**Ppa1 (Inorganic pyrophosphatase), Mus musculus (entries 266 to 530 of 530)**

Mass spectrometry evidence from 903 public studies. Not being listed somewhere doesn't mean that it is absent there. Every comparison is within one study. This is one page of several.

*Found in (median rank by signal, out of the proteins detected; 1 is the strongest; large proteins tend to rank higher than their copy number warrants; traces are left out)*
lung neutrophils	rank 860 of 4000 (2 studies, 570 to 1100)
feces (microbial community with Mus musculus)	rank 320 of 530 (2 studies, 160 to 480)
colon tuft cells	rank 400 of 830 (1 study)
3T3-L1 adipocytes	rank 760 of 3000 (1 study)
caudate putamen	rank 540 of 1500 (1 study)
lineage-negative bone marrow cells	rank 890 of 4000 (1 study)
aorta	rank 750 of 2800 (6 studies, 480 to 1400)
ventral mesencephalon	rank 550 of 1500 (1 study)
tibialis anterior muscle	rank 630 of 1900 (4 studies, 400 to 840)
preosteoclasts	rank 1100 of 5600 (1 study)
right atrium	rank 1100 of 5500 (2 studies, 690 to 1500)
skin	rank 750 of 2600 (4 studies, 560 to 970)
medial forebrain bundle	rank 560 of 1500 (1 study)
cultured hippocampal neurons	rank 980 of 4400 (1 study)
Th2 cells	rank 1300 of 7200 (2 studies, 1100 to 1400)
kidney medullary cells	rank 970 of 4200 (1 study)
thoracic aorta	rank 1300 of 7900 (1 study)
podocytes	rank 1100 of 5500 (2 studies, 880 to 1300)
cochlea	rank 540 of 1300 (1 study)
kidney (Mus musculus with Mouse kidney parvovirus)	rank 690 of 2100 (1 study)
gastric epithelial cells	rank 1000 of 4400 (1 study)
alveolar type 2 cells	rank 940 of 3700 (1 study)
calvaria	rank 1000 of 4600 (1 study)
mammary xenograft tumor (Homo sapiens with Mus musculus)	rank 1400 of 8100 (1 study)
lymph node fibroblastic reticular cells	rank 830 of 2800 (1 study)
cardiomyocytes	rank 680 of 1800 (3 studies, 540 to 860)
bone marrow neutrophils	rank 1000 of 4000 (3 studies, 930 to 1000)
bone marrow	rank 1100 of 4400 (4 studies, 1000 to 1300)
macrophages	rank 1200 of 5500 (2 studies, 980 to 1400)
nucleus pulposus	rank 1100 of 4300 (1 study)
peritoneal mast cells	rank 1100 of 4700 (1 study)
Hoxb8-derived neutrophils	rank 1000 of 3900 (1 study)
full-grown oocytes	rank 930 of 3200 (2 studies, 320 to 1500)
kidney tubules	rank 1300 of 6100 (2 studies)
blood plasma	rank 630 of 1400 (3 studies, 480 to 880)
triceps brachii muscle	rank 750 of 2000 (1 study)
kidney abscess (Mus musculus with Staphylococcus aureus)	rank 770 of 2100 (1 study)
Y1 cells	rank 1000 of 3400 (1 study)
lung	rank 1300 of 5400 (20 studies, middle half 920 to 1600)
spinal cord macrophages	rank 1600 of 8400 (1 study)
RIL-175 cells	rank 760 of 1900 (1 study)
quadriceps muscle	rank 980 of 3100 (3 studies, 240 to 1100)
microglia	rank 1300 of 5600 (10 studies, middle half 1000 to 1600)
glomeruli	rank 1800 of 9700 (1 study)
Pfa1 embryonic fibroblasts	rank 780 of 1900 (1 study)
glomerulus	rank 1200 of 4200 (5 studies, 1100 to 2500)
Purkinje cells	rank 920 of 2600 (1 study)
peritoneal macrophages	rank 1500 of 6800 (1 study)
blood basophils	rank 1100 of 3700 (1 study)
monocytic MDSCs	rank 800 of 1900 (1 study)
TtT/GF cells	rank 820 of 2000 (1 study)
brain endothelial cells	rank 1200 of 4300 (5 studies, 1100 to 2100)
induced regulatory T cells	rank 1200 of 3800 (1 study)
splenic red pulp macrophages	rank 1600 of 6400 (1 study)
bone marrow monocytes	rank 1200 of 4100 (1 study)
bone marrow-derived macrophages	rank 1300 of 4300 (12 studies, middle half 1100 to 1500)
tendon	rank 1100 of 3000 (2 studies, 650 to 1500)
bone marrow-derived dendritic cells	rank 1100 of 2900 (2 studies, 780 to 1400)
lacrimal gland	rank 790 of 1500 (1 study)
kidney cortex	rank 870 of 1700 (2 studies, 760 to 970)
kidney glomerulus	rank 2000 of 8800 (1 study)
activated CD4+ T cells	rank 1500 of 4600 (2 studies, 1200 to 1700)
naive CD4+ T cells	rank 1300 of 3500 (4 studies, 490 to 2000)
hepatocellular carcinoma tumor	rank 740 of 1100 (1 study)
sperm	rank 1400 of 4200 (3 studies, 840 to 1500)
circle of Willis	rank 1400 of 4000 (1 study)
suprachiasmatic nucleus	rank 890 of 1500 (1 study)
type II pneumocytes	rank 980 of 1600 (1 study)
bone marrow-derived macrophages (Mus musculus with Mycobacterium avium)	rank 1200 of 2100 (1 study)
cortical GFP-negative cells	rank 1700 of 3900 (2 studies, 1600 to 1800)
pulmonary artery smooth muscle cells	rank 1300 of 2200 (1 study)
dentate gyrus	rank 1700 of 3800 (2 studies, 520 to 2900)
blood myeloid cells	rank 2100 of 6000 (1 study)
abscess interface (Mus musculus with Staphylococcus aureus)	rank 1300 of 2200 (1 study)
cerebrospinal fluid	rank 1300 of 1900 (3 studies, 1300 to 1400)
ear dermis	rank 1300 of 2000 (1 study)
hippocampal graft (Homo sapiens with Mus musculus)	rank 2700 of 7600 (1 study)
alveolar macrophages	rank 2000 of 4000 (1 study)
mesangial cells	rank 1800 of 3500 (1 study)
cecal submucosal edema	rank 1400 of 2100 (1 study)
pancreatic ductal adenocarcinoma xenograft (Homo sapiens with Mus musculus)	rank 1700 of 2800 (1 study)
bone marrow-derived dendritic cells (Mus musculus with Murine coronavirus)	rank 1600 of 2600 (1 study)
mini-oocytes	rank 2600 of 6000 (1 study)
glomerular endothelial cells	rank 2400 of 4000 (1 study)
liver endothelial cells	rank 2400 of 4100 (1 study)

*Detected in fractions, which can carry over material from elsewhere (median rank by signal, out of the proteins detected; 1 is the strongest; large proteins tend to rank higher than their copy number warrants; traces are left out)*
retina photoreceptor segments, photoreceptor segments	rank 69 of 3000 (1 study)
retina outer nuclear layer, outer nuclear layer	rank 76 of 3200 (1 study)
liver, cytoplasm	rank 200 of 6600 (1 study)
embryonic stem cells, cytosol	rank 140 of 3300 (1 study)
MC38 cells, culture medium	rank 120 of 1800 (1 study)
mesothelial cells, cytosol	rank 190 of 4200 (1 study)
cortical neuron neurites, neurites	rank 230 of 4500 (1 study)
small intestine, extracellular vesicles	rank 100 of 900 (1 study)
liver, extracellular vesicles	rank 130 of 1400 (1 study)
hepatocytes, culture medium	rank 130 of 1400 (1 study)
hippocampus, cytosol	rank 360 of 7800 (1 study)
cerebral cortex, cytosol	rank 420 of 8200 (1 study)
C2C12 cells, cytoplasm	rank 390 of 6900 (1 study)
cortical neuron soma, soma	rank 380 of 5800 (1 study)
4T1 cells, extracellular vesicles	rank 180 of 1100 (1 study)
gastrocnemius muscle, soluble fraction	rank 350 of 4300 (1 study)
cortical cultures, culture medium (Mus musculus with Human alphaherpesvirus 1)	rank 280 of 2600 (1 study)
embryonic stem cells, nucleus	rank 350 of 4200 (1 study)
primary myoblasts, cytoplasm	rank 340 of 3800 (1 study)
MIN6 cells, culture medium	rank 180 of 1100 (1 study)
Renca cells, extracellular vesicles	rank 160 of 840 (1 study)
pancreatic cancer cells, culture medium	rank 310 of 2800 (1 study)
brain endothelial cells, extracellular vesicles	rank 420 of 4900 (1 study)
embryonic fibroblasts, culture medium	rank 290 of 2200 (2 studies, 160 to 410)
primary hepatocytes, culture medium	rank 330 of 2900 (1 study)
liver, membranes	rank 370 of 3500 (1 study)
bone marrow, cytoplasm	rank 540 of 7300 (1 study)
stem cells, chromatin	rank 410 of 4300 (1 study)
liver, post-nuclear supernatant	rank 400 of 3800 (1 study)
hepatic stellate cells, cytosol	rank 370 of 3100 (1 study)
cerebral cortex, synaptoneurosomes	rank 640 of 8600 (1 study)
cortical cultures, culture medium	rank 360 of 2500 (1 study)
embryonic fibroblasts, cytoplasm	rank 320 of 2000 (1 study)
dental epithelium, nucleus	rank 320 of 2000 (1 study)
Neuro-2a cells, soluble fraction	rank 250 of 1300 (1 study)
hippocampus, soluble fraction	rank 290 of 1500 (1 study)
MH-S cells, extracellular vesicles	rank 520 of 4300 (1 study)
brain endothelial cells, culture medium	rank 380 of 2000 (1 study)
small intestinal epithelial cells, cytosol	rank 600 of 4900 (1 study)
skeletal muscle, cytosol	rank 330 of 1500 (1 study)
brain, synaptoneurosomes	rank 560 of 4300 (1 study)
brain, synaptic vesicles	rank 500 of 3100 (1 study)
cancer-associated fibroblasts, culture medium	rank 540 of 3400 (1 study)
iKras PDAC cells, RNA-bound proteins (OOPS interface)	rank 480 of 2600 (1 study)
T-cell blasts, T-cell immunological synaptosomes	rank 550 of 3300 (1 study)
astrocytes, culture medium	rank 560 of 3400 (1 study)
retina, membranes	rank 620 of 4200 (1 study)
9091 pancreatic cancer cells, culture medium	rank 510 of 2700 (1 study)
iKras PDAC cells, OOPS organic phase	rank 510 of 2600 (1 study)
8661 pancreatic cancer cells, culture medium	rank 530 of 2600 (1 study)
liver, mitochondria	rank 540 of 2700 (1 study)
embryonic stem cells, chromatin	rank 930 of 7900 (1 study)
frontal cortex, synaptosomes	rank 580 of 3000 (1 study)
E0771 LM2 cells, plasma membrane	rank 610 of 3300 (1 study)
cerebral cortex, synaptosomes	rank 980 of 8100 (1 study)
heart, membranes	rank 780 of 4900 (1 study)
skeletal muscle, soluble fraction	rank 630 of 3100 (1 study)
striatum, synaptosomes	rank 1000 of 7800 (1 study)
primary hepatocytes, insoluble fraction	rank 550 of 2200 (1 study)
synaptosomes	rank 650 of 3000 (1 study)
inferior colliculus, synaptosome-enriched P2 fraction	rank 820 of 4700 (1 study)
hippocampus, P2 membrane fraction	rank 640 of 2900 (1 study)
gonadal white adipocytes, culture medium	rank 1000 of 6900 (1 study)
SCLC cells, extracellular vesicles	rank 600 of 2300 (1 study)
liver, nuclear extract	rank 1000 of 6500 (1 study)
induced regulatory T cells, cell surface	rank 630 of 2400 (1 study)
brain microvessels, microvascular fragments	rank 1300 of 9100 (1 study)
T-cell blasts, exosomes	rank 800 of 3100 (1 study)
bone marrow neutrophils, neutrophil extracellular traps (Mus musculus with SFTS virus)	rank 940 of 4200 (1 study)
hippocampus, synaptosomes	rank 1000 of 4900 (4 studies, 590 to 1300)
liver, extracellular matrix	rank 780 of 2800 (1 study)
brain, extracellular vesicles	rank 800 of 2900 (2 studies, 610 to 980)
bone marrow neutrophils, neutrophil extracellular traps	rank 1000 of 4600 (1 study)
mesothelial cells, membranes	rank 1200 of 6000 (1 study)
pancreas, soluble fraction	rank 1100 of 4000 (1 study)
embryonic fibroblasts, membranes	rank 1100 of 3700 (1 study)
kidney, nuclear extract	rank 1700 of 7200 (1 study)
bone marrow, membranes	rank 2500 of 8500 (1 study)

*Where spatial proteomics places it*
cytosol	E14TG2a cells
cytoplasm	liver

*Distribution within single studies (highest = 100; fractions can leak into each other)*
podocytes 100, mesangial cells 53, glomerular endothelial cells 30
liver 100, lung 55, skeletal muscle 49, heart 49, down to spleen 38
liver 100, brain 40, kidney 30
thymus 100, spleen 68, kidney 28, lung 16
BV-2 cells 100, cultured microglia 57, microglia 28
liver 100, brain 27, kidney 18
gonadal adipose tissue 100, subcutaneous white adipose tissue 99, liver 64, small intestine 62, down to lung 6
fractions of neural stem cells: cytosol 100, whole 51, nucleus 7
rod photoreceptors 100, cone photoreceptors 72, retina 14
fractions of 4T1 cells: large extracellular vesicles 100, small extracellular vesicles 87, 2800 g pellet 62, blebbisomes 59, down to motile vesicles 22

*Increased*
conditioned medium of lethally irradiated mouse 3T3-J2 fibroblast feeder cells | low-quality vs standard-quality feeder layer, medium at 6 h | 2.9× (n=3)
aorta segments of adult male Apoe-/- mice | angiotensin II infusion vs saline | 1.6× (n=48)
aorta segments of adult male Ldlr-/- mice | angiotensin II infusion vs saline | 1.9× (n=48)
primary B cells from mouse lymph nodes, activated in culture | LPS + IL-4 stimulation vs naive | 6.2× (n=3)
primary B cells from mouse lymph nodes | activated vs naive | 3.3× (n=3)
CD19+ B cells sorted from lymph nodes of adult C57BL/6 mice | LPS and IL-4 (24 h) vs naive | 4× (n=3)
B cells purified from lymph nodes of adult C57BL/6 mice | anti-CD40 (40 h) vs naive | 2.2× (n=3)
B cells purified from lymph nodes of adult C57BL/6 mice | anti-CD40 + IL-4 (40 h) vs naive | 2.5× (n=3)
B cells purified from lymph nodes of adult C57BL/6 mice | anti-IgM (40 h) vs naive | 3.6× (n=3)
B cells purified from lymph nodes of adult C57BL/6 mice | anti-IgM + anti-CD40 (40 h) vs naive | 4.4× (n=3); this study has 2 more such comparisons
blood plasma of C57BL/6 (Black) mice | 5 days after Trypanosoma brucei brucei infection vs before infection, in control Black mice | 5.3× (n=4)
blood plasma of haptoglobin-knockout mice | 5 days after Trypanosoma brucei brucei infection vs before infection, in haptoglobin-knockout mice | 3.2× (n=4)
sorted CD45-intermediate B220-intermediate IgM-negative pro- and pre-B cell precursors from bone marrow of mice | leukemia with homozygous mutant IL7R vs control pro/pre-B cells | 1.8× (n=3)
CD8+ T cells from wild-type mice | CD3/CD28 stimulation for 48 h vs not stimulated, Foxk1 knockout | 1.7× (n=4)
cochleae of male BALB/c mice vs cochleae of adult male BALB/c mice | neonatal vs normal-hearing adult | 2.6× (n=3)
mouse embryonic fibroblasts and early iPSC colonies during reprogramming with Yamanaka factors | day 3 vs day 0 of reprogramming, wild-type | 2.5× (n=3)
mouse embryonic fibroblasts and early iPSC colonies during reprogramming with Yamanaka factors | day 3 vs day 0 of reprogramming, CYLD-deficient | 2.5× (n=3)
conditioned Opti-MEM medium (secretome) of doxycycline-induced Cas9 mouse embryonic fibroblasts | Dmxl1 and Dmxl2 double knockout vs control sgRNA | 1.8× (n=5)
mouse E14Tg2a embryonic stem cells | serum/LIF steady state vs 2iL ground state | 1.7× (n=3)
mouse E14Tg2a embryonic stem cells | epiblast-like stem cells (72 h) vs 2iL ground state | 1.6× (n=3)
mouse E14Tg2a embryonic stem cells | 2iL to serum/LIF for 3 days vs 2iL | 1.7× (n=3)
mouse E14Tg2a embryonic stem cells | 2iL to serum/LIF for 7 days vs 2iL | 1.5× (n=3)
heart tissue of mice | heterozygous Chchd10 mutant knock-in vs wild type | 1.4× (n=4)
mini-gut organoids grown from mouse Lgr5+ intestinal stem cells in Matrigel | differentiated enterocyte-like state (Wnt inhibition with IWP-2) vs crypt-like state (Wnt stimulation with CHIR99021) | 2.2× (n=3)
mini-gut organoids grown in Matrigel from mouse Lgr5+ intestinal stem cells | differentiated (Wnt inhibition, IWP-2) vs crypt-like (Wnt stimulation, CHIR99021) | 2.2× (n=3)
kidney of C57BL/6J mice | 4 weeks vs 1 week of age | 1.5× (n=10)
Slc33a1 knockout KPK mouse lung cancer cells | Slc33a1 knockout with empty vector vs Slc33a1 cDNA add-back | 1.3× (n=3)
liver of C57BL/6J mice | 4 weeks vs 1 week of age | 1.5× (n=10)
livers of adult female mice after 24 h fasting | hepatocyte Tsc1 knockout with RagA GTP vs wild type | 1.4× (n=4)
mouse macrophages in culture | Neisseria OMVs (50 µg/mL, 24 h) vs PBS | 1.8× (n=3)
cultured primary mouse mast cells | IgE, IL-4 and IL-33 vs untreated | 1.7× (n=4)
naive CD4+ T cells purified from spleens of mice | 24 h activation with anti-CD3/CD28 vs resting, young mice | 1.8× (n=3)
superior mesenteric artery of 14-week-old mice | smooth muscle-specific LRP1 knockout vs wild type | 1.7× (n=4)

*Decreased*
3T3-L1 adipocytes differentiated in culture | Lactobacillus reuteri lysate vs untreated, day 8 of differentiation | 2.1× (n=4)
primary B cells from mouse lymph nodes, activated in culture | rapamycin vs no rapamycin, both with anti-IgM + anti-CD40 + IL-4 | 1.6× (n=3)
blastocysts from C57BL/6J female x PWK/PhJ male mice, cultured in vitro from 8-cell embryos vs full-grown oocytes of C57BL/6J female mice | blastocyst vs full-grown oocyte | 1.7× (n=2)
membrane fraction of bone marrow cells from INR leukemic mice co-cultured with bone marrow endothelial cells | Compound 27 Elovl1 inhibitor (7 days) vs vehicle | 1.8× (n=3)
interscapular brown adipose tissue of mice | high-fat diet vs normal chow diet | 1.7× (n=4)
EpCAM+ colonic epithelial cells sorted from distal colon of C57BL/6 mice | wild-type C. rodentium-attached cells (6 dpi) vs uninfected | 2.6× (n=3)
EpCAM+ colonic epithelial cells sorted from distal colon of C57BL/6 mice | CRM12 C. rodentium-attached cells (6 dpi) vs uninfected | 2.3× (n=3)
mouse embryonic fibroblasts and early iPSC colonies during reprogramming with Yamanaka factors | CYLD-deficient vs wild-type, day 3 of reprogramming | 1.9× (n=3)
mouse embryonic fibroblasts and early iPSC colonies during reprogramming with Yamanaka factors | CYLD-deficient vs wild-type, day 4 of reprogramming | 1.8× (n=3)
epididymal visceral white adipose tissue of mice | 8 weeks high-fat diet vs 8 weeks regular chow | 3× (n=5)
epididymal visceral white adipose tissue of mice | 4 weeks high-fat diet then 4 weeks chow vs 8 weeks regular chow | 2.6× (n=5)
medium conditioned for 24 h by gonadal white adipose tissue adipocytes from high-fat-diet-fed mice | medium from Atg7 knockout adipocytes vs medium from wild type adipocytes, both on high-fat diet | 1.8× (n=4)
mouse H2.35 liver epithelial cells | 10 µM remdesivir vs infected DMSO control | 1.5× (n=3)
neutrophils differentiated from mouse Hoxb8 cells for 4 days vs mouse Hoxb8 cell-derived progenitors, before differentiation | day 4 neutrophils vs day 0 progenitors, control cells | 1.9× (n=3)
inguinal white adipose tissue of adult male C57BL/6J mice | high-fat diet-induced obesity vs chow-fed control | 1.7× (n=5)
intestinal epithelial cells isolated from the colon of mice | wild-type Citrobacter rodentium infection vs uninfected | 1.7× (n=2)
livers of 5-week-old HyD-LIR flox/flox mice | hepatocyte-specific HyD-LIR-Venus expression (Alb-Cre) vs HyD-LIR flox/flox control without Cre | 1.6×
liver of LAP-tTA/tetO-MYC mice | MYC-driven hepatocellular carcinoma (MYC on) vs normal liver (MYC off) | 1.7× (n=9)
mouse MH22a hepatoma cells | tirapazamine-resistant subline (kept in 5 µM tirapazamine) vs parental line | 1.4× (n=3)
oocyte-like cells (mini-oocytes) induced in culture from mouse embryonic stem cells vs fully grown oocytes collected from ovaries of mice | 4F mini-oocytes (day 21) vs in vivo fully grown oocytes | 2.5× (n=3)
oocyte-like cells (mini-oocytes) induced in culture from mouse embryonic stem cells vs fully grown oocytes collected from ovaries of mice | 8F mini-oocytes (day 21) vs in vivo fully grown oocytes | 2.4× (n=3)
retinas of young adult C57BL/6J mice raised in the dark until P28 then in cyclic light | rd10 retinal degeneration vs wild type | 1.5× (n=6)

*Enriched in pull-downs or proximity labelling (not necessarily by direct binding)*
anti-HA lysosome immunoprecipitates from mouse Neuro-2a neuroblastoma cells | TMEM192-3xHA anti-HA LysoIP vs untagged background, cells without human APOE | 7.2× (n=3)
streptavidin pull-downs from striatum of adult mice with APEX2 expressed in dopaminergic neurons | APEX2 labeling vs APEX2-negative control | 7.5× (n=4)

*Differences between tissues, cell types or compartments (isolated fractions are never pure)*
extracellular vesicles from mouse 4T1 breast cancer cells | MoVes vs small EVs | 3.5× lower (n=3)
extracellular vesicles from mouse 4T1 breast cancer cells | MoVes vs large EVs | 5.3× lower (n=3)
Mus musculus | brain capillary fraction vs whole brain lysate | 9.3× lower (n=4)
Mus musculus | isolated brain endothelial cells vs full brain tissue | 5.1× lower (n=4)
Mus musculus | GFP-positive interneurons vs GFP-negative cells, both from sham mice | 2× higher (n=6)
Mus musculus | GFP-positive interneurons vs GFP-negative cells, both sham | 1.6× higher (n=6)
Mus musculus | cTECs vs mTECs | 1.4× higher (n=3)
Mus musculus | distal vs proximal colon epithelium | 2.3× higher (n=4)
Mus musculus | dorsal spinal cord vs dorsal root ganglia | 1.8× higher (n=6)
Mus musculus | kidney vs brain | 1.4× lower (n=2)
Mus musculus | kidney vs brain | 1.5× lower (n=2)
Mus musculus nuclear extract | kidney vs liver, ZT4 | 2× lower (n=3)
Mus musculus nuclear extract | kidney vs liver, ZT7 | 2.7× lower (n=3)
Mus musculus nuclear extract | kidney vs liver, ZT10 | 5.9× lower (n=3)
Mus musculus | liver vs kidney | 2.1× higher (n=4)
Mus musculus | liver vs brain | 2.5× higher (n=2)
Mus musculus | liver vs brain | 3.7× higher (n=2)
Mus musculus | lung vs kidney | 2× lower (n=3)
Mus musculus membranes | lung vs liver | 71× lower (n=3)
Mus musculus nuclear extract | lung vs liver, ZT7 | 2.2× lower (n=3)
Mus musculus nuclear extract | lung vs liver, ZT10 | 9.1× lower (n=3)
Mus musculus | mesangial cells vs endothelial cells | 1.6× higher (n=5)
mouse neural stem cells | nucleus vs whole cell input | 7.6× lower (n=4)
mouse neural stem cells | nucleus vs cytosol | 15× lower (n=4)
Mus musculus | sorted mast cells vs total peritoneal exudate cells | 1.6× lower (n=6)
Mus musculus | pDC vs cDC1 | 1.5× lower (n=4)
Mus musculus | podocytes vs endothelial cells | 2.8× higher (n=5)
Mus musculus | epithelial cell-enriched fraction vs whole jejunum tissue | 1.6× lower (n=9)

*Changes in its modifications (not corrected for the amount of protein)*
S275 phosphorylation (Q9D819): mouse 3T3-L1 adipocytes differentiated in culture | chronic insulin vs untreated, both insulin-stimulated | 2.1× higher (n=4)
S275 phosphorylation (Q9D819): mouse 3T3-L1 adipocytes differentiated in culture | dexamethasone vs untreated, both insulin-stimulated | 1.8× higher (n=4)
S275 phosphorylation (Q9D819): mouse 3T3-L1 adipocytes differentiated in culture | chronic insulin vs untreated, both unstimulated | 2.4× higher (n=4)
S275 phosphorylation (Q9D819): mouse 3T3-L1 adipocytes differentiated in culture | dexamethasone vs untreated, both unstimulated | 1.9× higher (n=4)
Y193 phosphotyrosine (Q9D819): mouse NMuMG mammary epithelial cells stably expressing the indicated construct | Fgfr2 lacking exon 18 vs full-length Fgfr2 | 2.8× lower (n=3)